RRP15-like protein (rrp15) in Danio rerio [Q7ZV20]

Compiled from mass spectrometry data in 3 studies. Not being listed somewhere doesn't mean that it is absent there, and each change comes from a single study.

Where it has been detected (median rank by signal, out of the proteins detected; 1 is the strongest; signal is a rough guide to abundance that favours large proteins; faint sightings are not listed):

  liver; no. 3100 of 5200 (1 study)
  larval trunk; no. 3700 of 5700 (1 study)
  larva; no. 4100 of 6000 (1 study)